Q1RMK2 (Bos taurus) IGHM protein, Homo sapiens

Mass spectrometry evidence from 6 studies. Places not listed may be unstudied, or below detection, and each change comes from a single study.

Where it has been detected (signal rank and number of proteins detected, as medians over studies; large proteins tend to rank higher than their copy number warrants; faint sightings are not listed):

* 3D bone model	rank 1300 of 3300 (1 study)
* DKFZ-BT66 cells	rank 3800 of 5700 (1 study)
* T-ALL cells	rank 4500 of 7500 (1 study)

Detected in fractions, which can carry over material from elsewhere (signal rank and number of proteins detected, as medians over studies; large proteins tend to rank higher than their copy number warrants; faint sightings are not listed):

* bone marrow mesenchymal stromal cells, culture medium	rank 310 of 1900 (1 study)
* stem cells from human exfoliated deciduous teeth, culture medium	rank 350 of 2100 (1 study)
* dental pulp stem cells, culture medium	rank 480 of 2300 (1 study)
* cancer-associated fibroblasts, culture medium	rank 1200 of 4100 (1 study)

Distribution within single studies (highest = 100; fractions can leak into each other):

* cancer-associated fibroblasts culture medium 100, colorectal cancer cell lines culture medium 98, lung cancer cell lines culture medium 70, pancreatic cancer cell lines culture medium 56

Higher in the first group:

* RMC-7977 (168 h) vs DMSO, in human PANC-1 pancreatic cancer cells: 1.8-fold (n=3)